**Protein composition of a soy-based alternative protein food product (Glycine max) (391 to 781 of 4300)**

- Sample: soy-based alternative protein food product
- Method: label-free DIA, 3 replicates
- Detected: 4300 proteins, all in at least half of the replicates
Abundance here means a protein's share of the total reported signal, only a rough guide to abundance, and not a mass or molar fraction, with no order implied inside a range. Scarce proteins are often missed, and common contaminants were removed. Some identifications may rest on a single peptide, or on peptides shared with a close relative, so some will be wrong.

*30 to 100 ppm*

| gene or accession | accession | protein name |
| --- | --- | --- |
| A0A0R0ERR0 | A0A0R0ERR0 | AAA+ ATPase domain-containing protein |
| A0A0R0EXW6 | A0A0R0EXW6 | AAA+ ATPase domain-containing protein |
| A0A0R0F8Z5 | A0A0R0F8Z5 | Xylose isomerase |
| A0A0R0FB78 | A0A0R0FB78 | Enoyl-[acyl-carrier-protein] reductase [NADH], chloroplastic |
| A0A0R0FLS7 | A0A0R0FLS7 | Translocon-associated protein subunit beta |
| A0A0R0GHQ9 | A0A0R0GHQ9 | Rhodanese domain-containing protein |
| A0A0R0GV71 | A0A0R0GV71 | TRASH domain-containing protein |
| A0A0R0H271 | A0A0R0H271 | 60S ribosomal protein L38 |
| A0A0R0HHB6 | A0A0R0HHB6 | 60S ribosomal protein L12 |
| A0A0R0HXF6 | A0A0R0HXF6 | 40S ribosomal protein S18 |
| A0A0R0JED2 | A0A0R0JED2 | Protein CutA, chloroplastic |
| A0A0R0JPJ7 | A0A0R0JPJ7 | ATP synthase subunit gamma |
| A0A0R0K0Z8 | A0A0R0K0Z8 | Tr-type G domain-containing protein |
| A0A0R0K1N9 | A0A0R0K1N9 | Guanosine nucleotide diphosphate dissociation inhibitor |
| A0A0R0K263 | A0A0R0K263 | Uncharacterized protein |
| A0A0R0K2F0 | A0A0R0K2F0 | Ubiquitin carboxyl-terminal hydrolase |
| A0A0R0KAL0 | A0A0R0KAL0 | Calnexin homolog |
| A0A0R0KL80 | A0A0R0KL80 | 1,4-alpha-glucan branching enzyme |
| A0A0R0KTG9 | A0A0R0KTG9 | AB hydrolase-1 domain-containing protein |
| A0A0R4J3N1 | A0A0R4J3N1 | AAA+ ATPase domain-containing protein |
| AIR12 | C5HU39 | AIR12 |
| ALAAT1 | I1KHJ4 | alanine transaminase |
| ALDH7B1 | I1L1Q8 | aldehyde dehydrogenase (NAD(+)) |
| B3TDK9 | B3TDK9 | Lipoxygenase |
| BADH1 | B0M1A6 | Betaine aldehyde dehydrogenase |
| C6SV66 | C6SV66 | Histone H2A/H2B/H3 domain-containing protein |
| C6SW37 | C6SW37 | 60S ribosomal protein L37a |
| C6SXM4 | C6SXM4 | ADP-ribosylation factor |
| C6SXV0 | C6SXV0 | Ribosomal protein L14e domain-containing protein |
| C6SZ88 | C6SZ88 | Translocon-associated protein subunit beta |
| C6T2H2 | C6T2H2 | 40S ribosomal protein S7 |
| C6T5U0 | C6T5U0 | 40S ribosomal protein S16 |
| C6TFI8 | C6TFI8 | KOW domain-containing protein |
| C6TIE6 | C6TIE6 | NADH dehydrogenase [ubiquinone] flavoprotein 2, mitochondrial |
| CAT3 | O48560 | Catalase-3 |
| CHI4A | Q53B72 | Chalcone-flavonone isomerase family protein |
| CHI4B | A0A0R4J387 | Chalcone-flavonone isomerase family protein |
| CHR5 | I1N520 | Chalcone reductase |
| CPX | P35055 | Oxygen-dependent coproporphyrinogen-III oxidase, chloroplastic |
| CYN | I1L7G1 | Cyanate hydratase |
| CYP34 | A0A0R0HSJ5 | Peptidyl-prolyl cis-trans isomerase |
| GF14C | C6TKV8 | 14-3-3 domain-containing protein |
| GLYI-21 | I1MFH9 | Lactoylglutathione lyase |
| GLYI-8 | A0A0R0IK92 | Lactoylglutathione lyase |
| Glyma09g38570 | I1L6A3 | Seipin 1A |
| GLYMA_01G106200 | I1J728 | UspA domain-containing protein |
| GLYMA_03G055500 | I1JLC4 | Peptidase M24 domain-containing protein |
| GLYMA_03G120800 | I1JMZ3 | NAC-A/B domain-containing protein |
| GLYMA_03G260900 | I1JS37 | Ribosomal_L12 domain-containing protein |
| GLYMA_05G033500 | I1JZW5 | Aldehyde dehydrogenase domain-containing protein |
| GLYMA_05G046900 | A0A0R0JQZ9 | argininosuccinate synthase |
| GLYMA_05G058100 | A0A0R0JRB0 | L-lactate dehydrogenase |
| GLYMA_05G214000 | A0A0R0K737 | 6-phosphogluconate dehydrogenase, decarboxylating |
| GLYMA_07G240700 | A0A0R0JD77 | Thiaminase-2/PQQC domain-containing protein |
| GLYMA_08G030200 | I1KPT1 | Mitochondrial ATP synthase subunit G protein |
| GLYMA_08G164100 | I1KTW9 | IMP dehydrogenase/GMP reductase domain-containing protein |
| GLYMA_08G224400 | I1KVU0 | V-type proton ATPase catalytic subunit A |
| GLYMA_08G356000 | A0A0R0IXP9 | DNA/RNA-binding protein Alba-like domain-containing protein |
| GLYMA_09G171600 | A0A0R0I9M4 | Annexin |
| GLYMA_09G192800 | A0A0R0IAF2 | Glutaredoxin-dependent peroxiredoxin |
| GLYMA_09G214500 | A0A0R0IBE3 | ACB domain-containing protein |
| GLYMA_11G105900 | A0A0R0HF66 | CSD domain-containing protein |
| GLYMA_11G150300 | A0A0R0HTQ0 | Dirigent protein |
| GLYMA_12G146100 | I1LSY9 | UspA domain-containing protein |
| GLYMA_13G237800 | I1M223 | 40S ribosomal protein S6 |
| GLYMA_13G318200 | K7M324 | Uncharacterized protein |
| GLYMA_15G022700 | I1MCX7 | Ribosomal L28e/Mak16 domain-containing protein |
| GLYMA_16G073600 | I1MLW9 | Enoyl reductase (ER) domain-containing protein |
| GLYMA_18G187600 | K7MT91 | NADP-dependent oxidoreductase domain-containing protein |
| GLYMA_19G067800 | I1N7B1 | HIT domain-containing protein |
| GLYMA_19G182400 | I1NA97 | Adenosine kinase |
| GLYMA_19G228800 | A0A0R0F2E8 | GTP-binding protein SAR1A |
| GLYMA_20G024800 | A0A0R4J631 | Pyruvate kinase |
| GLYMA_20G114000 | I1NFG9 | Protein phosphatase 2A structural subunit |
| GmPDIM | A9CPA7 | Protein disulfide isomerase family |
| Gmppc2 | I1KDL4 | phosphoenolpyruvate carboxylase |
| GSTF5 | C6SVD7 | glutathione transferase |
| GSTL5 | Q9FQ95 | In2-1 protein |
| GSTU28 | I1KK63 | glutathione transferase |
| GSTU58 | I1N2P4 | glutathione transferase |
| H4 | Q43453 | G.max mRNA from stress-induced gene (H4) |
| HSP17.3-B | P02519 | 17.3 kDa class I heat shock protein |
| HSP17.5-E | P04794 | 17.5 kDa class I heat shock protein |
| HSP17.5-M | P04793 | 17.5 kDa class I heat shock protein |
| HSP90-1 | D6C4Z9 | HSP90-1 |
| HSP90A1 | I1L314 | Heat shock protein 90-1 |
| I1JB54 | I1JB54 | Ribosomal protein L7Ae/L30e/S12e/Gadd45 domain-containing protein |
| I1KB92 | I1KB92 | Alpha-galactosidase |
| I1KNH4 | I1KNH4 | Pyrophosphate--fructose 6-phosphate 1-phosphotransferase subunit beta |
| I1KXF0 | I1KXF0 | Proteasome subunit beta |
| I1KYD6 | I1KYD6 | t-SNARE coiled-coil homology domain-containing protein |
| I1L3S2 | I1L3S2 | Proteasome subunit alpha type |
| I1L655 | I1L655 | Vacuolar proton pump subunit B |
| I1M290 | I1M290 | KOW domain-containing protein |
| I1M5L7 | I1M5L7 | Ig-like domain-containing protein |
| I1MPM3 | I1MPM3 | tripeptidyl-peptidase II |
| I1N0K3 | I1N0K3 | Uncharacterized protein |
| I1NJA3 | I1NJA3 | 2-isopropylmalate synthase |
| IFS2 | Q9SWR5 | 2-hydroxyisoflavanone synthase |
| K7KP02 | K7KP02 | AAA+ ATPase domain-containing protein |
| K7L949 | K7L949 | Knottin scorpion toxin-like domain-containing protein |
| KASI | Q9M508 | beta-ketoacyl-[acyl-carrier-protein] synthase I |
| L1 | C6SYG7 | Cysteine proteinase inhibitor |
| LB1 | P02237 | Leghemoglobin 1 |
| LB3 | P02238 | Leghemoglobin 3 |
| LOC100170756 | I1N628 | Uncharacterized protein |
| LOC100305447 | C6ZS00 | Disease resistance protein/LRR protein-related protein |
| LOC100305526 | I1L3J0 | Embryo-specific protein ATS3B |
| LOC100305544 | C6SVK2 | Ribosomal_L22e domain-containing protein |
| LOC100305550 | C6SVL1 | Ribosomal protein |
| LOC100305619 | C6SVX5 | Ribosomal protein L10e/L16 domain-containing protein |
| LOC100305642 | C6SW04 | Ras-related protein Rab7 |
| LOC100305645 | C6F117 | Putative ribosomal protein S15 |
| LOC100305663 | I1JZQ6 | S4 RNA-binding domain-containing protein |
| LOC100305775 | I1MX60 | Glutathione peroxidase |
| LOC100305936 | C6SX86 | Ribosomal protein L18e/L15P domain-containing protein |
| LOC100305993 | I1JBN4 | Heme-binding protein 2 |
| LOC100306052 | I1K0S0 | Ribosomal protein L15 |
| LOC100306058 | I1JYG3 | Ribosomal protein L6 alpha-beta domain-containing protein |
| LOC100306084 | C6SXW4 | Proteasome subunit beta |
| LOC100306133 | C6SY43 | Lipocalin/cytosolic fatty-acid binding domain-containing protein |
| LOC100306148 | K7MS03 | Proteasome subunit beta |
| LOC100306174 | C6SYA5 | 60S ribosomal protein L18a |
| LOC100306295 | I1KP94 | Glutathione peroxidase |
| LOC100306318 | C6SYW6 | 40S ribosomal protein S27 |
| LOC100306364 | I1JHP9 | CBS domain-containing protein |
| LOC100306384 | C6SZ55 | 10 kDa chaperonin |
| LOC100306401 | C6SZ81 | 60S ribosomal protein L32-1 |
| LOC100306416 | C6SZA4 | Histone H3 |
| LOC100306513 | I1JLY5 | UspA domain-containing protein |
| LOC100499625 | I1J8H1 | Aconitate hydratase |
| LOC100499658 | I1K8F1 | SHSP domain-containing protein |
| LOC100499682 | I1MGG9 | GTP-binding protein SAR1A |
| LOC100499728 | C6SVX3 | UspA domain-containing protein |
| LOC100499737 | A0A0R0I0B9 | KH type-2 domain-containing protein |
| LOC100499738 | C6SW24 | Proteasome subunit beta |
| LOC100499779 | C6SWF6 | Embryo-specific protein ATS3B |
| LOC100499795 | I1JRK8 | Proteasome subunit beta |
| LOC100499878 | I1JXJ3 | Translation elongation factor EF1B beta/delta subunit guanine nucleotide exchange domain-containing protein |
| LOC100499879 | I1K7N6 | Thioredoxin domain-containing protein |
| LOC100499915 | A0A0R4J2Y8 | Nitrogen regulatory protein P-II |
| LOC100499931 | C6SYB1 | 60S ribosomal protein L34 |
| LOC100499941 | C6SYG6 | GPI-anchored protein |
| LOC100499978 | C6SYZ8 | 60S ribosomal protein L13a-4 |
| LOC100500019 | A0A0R0G3Y8 | 4-hydroxy-4-methyl-2-oxoglutarate aldolase |
| LOC100500043 | C6SZQ3 | 50S ribosomal protein L23, chloroplastic |
| LOC100500058 | C6SZX0 | MD-2-related lipid-recognition domain-containing protein |
| LOC100500096 | C6T073 | Glutaredoxin-dependent peroxiredoxin |
| LOC100500112 | I1N1Y6 | 40S ribosomal protein S8 |
| LOC100500331 | C6T1E4 | Uncharacterized protein |
| LOC100500446 | A0A0R0KSG7 | Ribosomal protein L19 |
| LOC100500691 | A0A0R0FDV1 | 4-hydroxy-4-methyl-2-oxoglutarate aldolase |
| LOC100526893 | C6T2N6 | SHSP domain-containing protein |
| LOC100527202 | I1MCG6 | Embryo-specific protein 3 |
| LOC100527246 | C6T3R4 | 60S ribosomal protein L27 |
| LOC100527385 | C6T463 | 60S acidic ribosomal protein P3 |
| LOC100527559 | C6T4P6 | Uncharacterized protein |
| LOC100527623 | I1JR56 | UspA domain-containing protein |
| LOC100527647 | C6T4Z6 | 40S ribosomal protein S19 |
| LOC100527652 | I1MWP7 | Cytochrome b-c1 complex subunit 7 |
| LOC100527668 | I1M8K9 | Succinate dehydrogenase subunit 5, mitochondrial |
| LOC100527679 | I1LVQ6 | Ribulose bisphosphate carboxylase small subunit, chloroplastic |
| LOC100527683 | A0A0R0HM17 | SKP1-like protein |
| LOC100527770 | C6T5C9 | Stress-response A/B barrel domain-containing protein |
| LOC100775844 | I1LPX6 | Fructose-bisphosphate aldolase |
| LOC100776102 | I1J9Y0 | STI1 domain-containing protein |
| LOC100776469 | I1MTE2 | Oleosin |
| LOC100776541 | I1JWK3 | 5-methyltetrahydropteroyltriglutamate--homocysteine S-methyltransferase |
| LOC100776812 | I1J7M1 | Non-specific lipid-transfer protein |
| LOC100776864 | I1N2I4 | NAD(P)-binding domain-containing protein |
| LOC100777334 | C6TFP4 | NTF2 domain-containing protein |
| LOC100777553 | I1N1W7 | Mitochondrial-processing peptidase subunit beta |
| LOC100778141 | I1NIE7 | T-complex protein 1 subunit gamma |
| LOC100778357 | I1LWV7 | UDP-arabinopyranose mutase |
| LOC100778397 | I1MMY1 | Strictosidine synthase conserved region domain-containing protein |
| LOC100778495 | I1JV02 | Xylulose kinase |
| LOC100779078 | I1KEA0 | NADP-dependent oxidoreductase domain-containing protein |
| LOC100779218 | I1K3U6 | UBA domain-containing protein |
| LOC100779587 | A0A0R0K5J9 | Reticulon-like protein |
| LOC100779929 | I1LPJ9 | RRM domain-containing protein |
| LOC100780020 | I1L0U6 | Importin subunit alpha |
| LOC100780082 | I1LJP3 | Carbohydrate kinase PfkB domain-containing protein |
| LOC100780166 | I1KQ93 | phosphoglucomutase (alpha-D-glucose-1,6-bisphosphate-dependent) |
| LOC100780329 | I1KM25 | Polyadenylate-binding protein |
| LOC100780377 | I1L4U3 | oligopeptidase A |
| LOC100780415 | I1JP48 | Dolichyl-diphosphooligosaccharide--protein glycosyltransferase subunit 2 |
| LOC100780806 | A0A0R4J4R5 | Uncharacterized protein |
| LOC100780914 | I1L386 | Cytochrome b5 heme-binding domain-containing protein |
| LOC100781142 | I1JNK9 | Actin |
| LOC100781297 | I1LAJ3 | NADP-dependent oxidoreductase domain-containing protein |
| LOC100781302 | C6TCX5 | Peptidase M24 domain-containing protein |
| LOC100781525 | I1JT28 | Tubulin beta chain |
| LOC100781537 | I1NH59 | RanBD1 domain-containing protein |
| LOC100781676 | I1LFG4 | transketolase |
| LOC100782067 | I1NBI4 | proline--tRNA ligase |
| LOC100782213 | I1LFG6 | formate--tetrahydrofolate ligase |
| LOC100783307 | I1NAI6 | Glutaredoxin-dependent peroxiredoxin |
| LOC100783753 | K7L8K5 | Saccharopine dehydrogenase NADP binding domain-containing protein |
| LOC100783766 | I1MNX4 | Glutathione reductase |
| LOC100783902 | I1KC70 | Glyceraldehyde-3-phosphate dehydrogenase |
| LOC100783905 | I1M5B6 | Beta-galactosidase |
| LOC100784139 | K7LGJ7 | NADP-dependent oxidoreductase domain-containing protein |
| LOC100784533 | I1LDP2 | DUF7733 domain-containing protein |
| LOC100784862 | I1JIP5 | T-complex protein 1 subunit eta |
| LOC100785490 | A5JVZ7 | Superoxide dismutase |
| LOC100785606 | I1LIT1 | Enoyl-[acyl-carrier-protein] reductase (NADH) |
| LOC100785668 | A0A0R0GV28 | Ribosomal_L18_c domain-containing protein |
| LOC100785774 | K7KFX8 | Uncharacterized protein |
| LOC100785835 | C6T763 | PCI domain-containing protein |
| LOC100785990 | I1LUH6 | ADP/ATP translocase |
| LOC100786439 | A0A0R0L273 | Uncharacterized protein |
| LOC100786733 | I1KGU0 | 40S ribosomal protein S12 |
| LOC100786814 | I1LA40 | S-formylglutathione hydrolase |
| LOC100786939 | I1KS65 | Adenosylhomocysteinase |
| LOC100786978 | I1JDR2 | oxoglutarate dehydrogenase (succinyl-transferring) |
| LOC100787058 | I1K2I1 | Tubulin alpha chain |
| LOC100787440 | A0A0R0GKM0 | Xyloglucan endotransglucosylase/hydrolase |
| LOC100787662 | I1KXQ3 | Uncharacterized protein |
| LOC100787663 | I1MQ89 | phosphopyruvate hydratase |
| LOC100787700 | A0A0R0I177 | FAD/NAD(P)-binding domain-containing protein |
| LOC100787885 | I1LA46 | EF-hand domain-containing protein |
| LOC100788017 | I1J637 | UDP-arabinopyranose mutase |
| LOC100788043 | I1MRV6 | Dihydrolipoyl dehydrogenase |
| LOC100788271 | A0A368UK73 | Alanine--tRNA ligase |
| LOC100788296 | A0A0R0EJN3 | Heat shock 70 kDa protein 17 |
| LOC100788630 | A0A0R0K666 | Peptidase A1 domain-containing protein |
| LOC100788717 | K7MBG3 | Sucrose synthase |
| LOC100789135 | I1LB65 | Importin subunit alpha |
| LOC100789296 | I1JGR4 | MI domain-containing protein |
| LOC100789420 | I1KSR6 | Cupin type-1 domain-containing protein |
| LOC100789494 | I1JPN3 | Adenosine kinase |
| LOC100789705 | I1NFS4 | ATP synthase subunit beta |
| LOC100789789 | I1KYU6 | Alpha-1,4 glucan phosphorylase |
| LOC100789879 | I1LSB5 | Acetohydroxy-acid reductoisomerase |
| LOC100789900 | I1K0L7 | transaldolase |
| LOC100789914 | K7KWZ7 | PPM-type phosphatase domain-containing protein |
| LOC100790071 | I1NJ23 | Ribosomal_L22e domain-containing protein |
| LOC100790187 | I1JJP2 | Glucose-1-phosphate adenylyltransferase |
| LOC100790223 | I1LL59 | Protein disulfide-isomerase |
| LOC100790249 | I1LU40 | Dienelactone hydrolase domain-containing protein |
| LOC100790839 | I1MDV8 | 3-hydroxyacyl-[acyl-carrier-protein] dehydratase |
| LOC100790990 | I1MJN7 | ATP synthase subunit O, mitochondrial |
| LOC100791259 | I1JMQ3 | Hyaluronan/mRNA-binding protein domain-containing protein |
| LOC100791600 | I1JNR3 | Elongation factor Tu |
| LOC100791865 | I1KAD3 | DPPIV_N domain-containing protein |
| LOC100791893 | I1KTD4 | PCI domain-containing protein |
| LOC100792317 | I1L8V8 | 60S ribosomal protein L12 |
| LOC100792337 | C6TLS9 | Protein CutA, chloroplastic |
| LOC100792737 | I1KAY3 | Probable 6-phosphogluconolactonase |
| LOC100793227 | I1LUJ6 | Prohibitin |
| LOC100793282 | I1KKK0 | Proteasome subunit alpha type |
| LOC100793494 | I1JD52 | CCT-theta |
| LOC100793551 | A0A0R4J321 | Proteasome subunit beta |
| LOC100793768 | I1LVH0 | Enoyl reductase (ER) domain-containing protein |
| LOC100793908 | I1N5R7 | Enoyl reductase (ER) domain-containing protein |
| LOC100794481 | I1KBV2 | Ribonuclease |
| LOC100795038 | A0A0R0G3Z6 | Cupin type-1 domain-containing protein |
| LOC100795872 | A0A0R0EB56 | Alpha/beta hydrolase fold-3 domain-containing protein |
| LOC100795886 | I1K099 | argininosuccinate synthase |
| LOC100795933 | I1KTX8 | Phosphoglycerate kinase |
| LOC100796103 | I1KWM7 | 6-phosphogluconate dehydrogenase, decarboxylating |
| LOC100796188 | I1JUQ0 | PCI domain-containing protein |
| LOC100796195 | I1JXP9 | Clp R domain-containing protein |
| LOC100796232 | A0A0R0JKX7 | DEAD-box ATP-dependent RNA helicase 56 |
| LOC100796371 | I1N898 | Tubulin alpha chain |
| LOC100796793 | I1KMP3 | Galactokinase |
| LOC100797009 | I1L4Z3 | RRM domain-containing protein |
| LOC100797867 | I1MDY5 | Amidohydrolase-related domain-containing protein |
| LOC100797877 | K7M9L4 | carbamoyl-phosphate synthase (glutamine-hydrolyzing) |
| LOC100798079 | I1L4J2 | 3-hydroxyacyl-CoA dehydrogenase |
| LOC100798465 | I1JD99 | Co-chaperone protein p23 |
| LOC100798469 | I1LDC1 | RanBD1 domain-containing protein |
| LOC100799108 | C6TH59 | Proteasome subunit alpha type |
| LOC100799192 | I1NC74 | Cupin 2 conserved barrel domain-containing protein |
| LOC100799779 | I1KEY6 | 26S proteasome non-ATPase regulatory subunit 2 homolog |
| LOC100800029 | I1KZW8 | Plastid lipid-associated protein/fibrillin conserved domain-containing protein |
| LOC100800076 | K7LQI7 | Subtilisin inhibitor 1 |
| LOC100800376 | K7K1R2 | CBS domain-containing protein |
| LOC100800454 | I1LPI1 | 50S ribosomal protein L12, chloroplastic |
| LOC100800463 | C6TBI4 | Ribosomal protein L35A |
| LOC100800540 | I1L0S5 | Outer envelope pore protein 16-2, chloroplastic |
| LOC100800904 | K7LBM2 | ATP citrate synthase |
| LOC100801250 | I1J9Q7 | Glutamate dehydrogenase |
| LOC100801977 | A0A368UGQ6 | glucose-6-phosphate 1-epimerase |
| LOC100802137 | I1MN72 | Ribosomal protein L2 C-terminal domain-containing protein |
| LOC100802143 | I1MQD0 | T-complex protein 1 subunit gamma |
| LOC100802266 | I1LXQ1 | AMP-dependent synthetase/ligase domain-containing protein |
| LOC100802271 | I1LZE1 | Pyruvate kinase |
| LOC100802401 | I1JWT8 | Expansin |
| LOC100802449 | I1LWI5 | Uncharacterized protein |
| LOC100802667 | A0A0R0IQB1 | 60S ribosomal protein L32-1 |
| LOC100802730 | I1LDX0 | phosphoglucomutase (alpha-D-glucose-1,6-bisphosphate-dependent) |
| LOC100802854 | A0A0R0LAF9 | Proteasome subunit alpha type |
| LOC100802918 | C6TAW2 | 40S ribosomal protein S24 |
| LOC100802984 | I1KID4 | Remorin_C domain-containing protein |
| LOC100803020 | I1J8V9 | Succinate dehydrogenase [ubiquinone] flavoprotein subunit, mitochondrial |
| LOC100803116 | I1LV54 | DJ-1/PfpI domain-containing protein |
| LOC100803161 | A0A0R4J3N3 | SHSP domain-containing protein |
| LOC100803464 | I1LS05 | LanC-like protein GCL2 |
| LOC100804290 | I1L6Y9 | Alpha-galactosidase |
| LOC100804429 | A0A0R0FZ92 | Pyrophosphate--fructose 6-phosphate 1-phosphotransferase subunit beta |
| LOC100804559 | I1M2K9 | Heat shock 70 kDa protein, mitochondrial |
| LOC100805255 | I1K467 | T-complex protein 1 subunit alpha |
| LOC100805950 | I1LMU3 | S1 motif domain-containing protein |
| LOC100805960 | I1JXC1 | Elongation factor Tu |
| LOC100806163 | I1M136 | DUF3700 domain-containing protein |
| LOC100806381 | A0A0R0FXY0 | Serine protease EDA2 |
| LOC100806482 | C6T9R8 | Glyceraldehyde-3-phosphate dehydrogenase |
| LOC100806498 | I1NIP8 | NAD-dependent epimerase/dehydratase domain-containing protein |
| LOC100806500 | C6TKQ3 | NADP-dependent oxidoreductase domain-containing protein |
| LOC100806646 | I1N6A5 | Alpha-1,4 glucan phosphorylase |
| LOC100807341 | C6T7Y1 | Actin |
| LOC100807464 | K7L4G7 | AAA+ ATPase domain-containing protein |
| LOC100807514 | I1N383 | EGF-like calcium-binding domain-containing protein |
| LOC100807719 | I1JTB8 | Glucose-6-phosphate isomerase |
| LOC100807957 | I1KNN0 | ATP-dependent 6-phosphofructokinase |
| LOC100808028 | I1JDH5 | RING-type domain-containing protein |
| LOC100808141 | A0A0R0JE00 | glutathione transferase |
| LOC100808592 | I1L7F3 | Ribosomal protein L14e domain-containing protein |
| LOC100808941 | I1NAI0 | Hva1_TUDOR domain-containing protein |
| LOC100808966 | I1JZ72 | LysM domain-containing protein |
| LOC100809066 | C6TIN6 | Ubiquitin receptor RAD23 |
| LOC100809242 | C6TFW8 | Heme-binding protein 2 |
| LOC100809668 | C6TIQ5 | Enoyl reductase (ER) domain-containing protein |
| LOC100809773 | I1JAU2 | Heat shock 70 kDa protein 8 |
| LOC100809809 | A0A0R0F5Q2 | 3-oxoacyl-[acyl-carrier-protein] reductase |
| LOC100810088 | I1M442 | Aconitate hydratase |
| LOC100810476 | I1KZJ9 | glycine--tRNA ligase |
| LOC100810611 | C6TJH2 | Ribosomal protein L6 alpha-beta domain-containing protein |
| LOC100810990 | I1KGH6 | Inactive zinc metalloprotease alpha |
| LOC100811402 | H2D5S3 | Malate dehydrogenase |
| LOC100811437 | K7KI86 | Aminopeptidase |
| LOC100811577 | I1MX58 | aspartate--tRNA ligase |
| LOC100811673 | A0A0R0JYI2 | transaldolase |
| LOC100811720 | I1KTK0 | Ribosomal protein L6 N-terminal domain-containing protein |
| LOC100811946 | I1N5D5 | T-complex protein 1 subunit zeta |
| LOC100812169 | A0A0R0F3F2 | AB hydrolase-1 domain-containing protein |
| LOC100812330 | I1N3A6 | Alpha-galactosidase |
| LOC100812783 | C6TE07 | AAA+ ATPase domain-containing protein |
| LOC100813116 | I1M1N6 | MPN domain-containing protein |
| LOC100813340 | I1MMC9 | 60S ribosomal protein L13a-4 |
| LOC100813344 | I1KWV4 | Alpha-xylosidase 1 |
| LOC100813501 | A0A0R4J410 | Obg-like ATPase 1 |
| LOC100813532 | I1JAV0 | Alpha/beta hydrolase fold-3 domain-containing protein |
| LOC100813682 | C6TID4 | Enoyl reductase (ER) domain-containing protein |
| LOC100813909 | I1L3P5 | Eukaryotic translation initiation factor 6 |
| LOC100814766 | I1KYK0 | FAS1 domain-containing protein |
| LOC100814972 | A0A0R0FND9 | adenylate kinase |
| LOC100815649 | I1ML66 | Glyceraldehyde-3-phosphate dehydrogenase |
| LOC100816075 | I1N5E4 | transaldolase |
| LOC100816488 | I1K0G0 | STI1 domain-containing protein |
| LOC100816629 | I1JXY0 | DUF7733 domain-containing protein |
| LOC100816880 | I1KUQ6 | Lipoxygenase |
| LOC100817323 | I1LNE6 | T-complex protein 1 subunit epsilon |
| LOC100817735 | A0A0R4J3L4 | UspA domain-containing protein |
| LOC100818292 | A0A0R4J5B7 | 40S ribosomal protein SA |
| LOC100818509 | I1JAE3 | UDP-glucose 4-epimerase |
| LOC100818544 | I1LCI1 | Chaperonin CPN60-2, mitochondrial |
| LOC100818553 | K7MVK8 | isocitrate lyase |
| LOC100819132 | I1NH37 | 60S ribosomal protein L3 |
| LOC100819222 | C6TKA3 | NADH-cytochrome b5 reductase |
| LOC100819264 | I1LEI9 | D-3-phosphoglycerate dehydrogenase |
| LOC100819847 | I1ND14 | Pyrophosphate--fructose 6-phosphate 1-phosphotransferase subunit alpha |
| LOC100820155 | A0A0R0F2Z4 | phosphoglycerate mutase (2,3-diphosphoglycerate-independent) |
| LOC100820387 | C6TG97 | Proteasome subunit alpha type |
| LOC100820626 | I1KVT5 | Uncharacterized protein |
| LOC547709 | I1KJI7 | Nucleoside diphosphate kinase |
| LOC547725 | I1JRF2 | Branched-chain-amino-acid aminotransferase-like protein 1 |
| LOC547792 | A0A0R0FQN0 | Aspartate aminotransferase |
| LOC547986 | I1MZ13 | Clathrin heavy chain |
| LOC548028 | Q9M507 | beta-ketoacyl-[acyl-carrier-protein] synthase I |
| LOC548053 | I1K758 | 40S ribosomal protein S25 |
| LOC548084 | A0A0R0ESZ9 | AB hydrolase-1 domain-containing protein |
| LOC606297 | I1KS58 | Methanethiol oxidase |
| LOX10 | K7L7J7 | Lipoxygenase |
| OAS-TL1 | C6TMX6 | Cysteine synthase |
| P37228 | P37228 | Malate dehydrogenase, glyoxysomal |
| PAA1 | A0A0R4J3L5 | Proteasome subunit alpha type |
| PDIL-2 | A0A0R0HDA3 | Protein disulfide-isomerase |
| PM27 | I1LNN8 | DUF4149 domain-containing protein |
| RPS11 | P17093 | Small ribosomal subunit protein uS17 |
| SAD1 | B8XJY3 | Acyl-[acyl-carrier-protein] desaturase |
| SBP | Q04672 | Sucrose-binding protein |
| SFERH-2 | I1J7H3 | Ferritin |
| SGF14O | A0A0R0HF31 | 14-3-3 domain-containing protein |
| SIR | I1LIJ6 | assimilatory sulfite reductase (ferredoxin) |
| SODB | P28759 | Superoxide dismutase [Fe], chloroplastic |
| TIL | Q38JD2 | Temperature-induced lipocalin |
| TUFB1 | P46280 | Elongation factor Tu, chloroplastic |
| UGD1 | Q96558 | UDP-glucose 6-dehydrogenase 1 |
| UR9 | A0A0R4J455 | Uricase |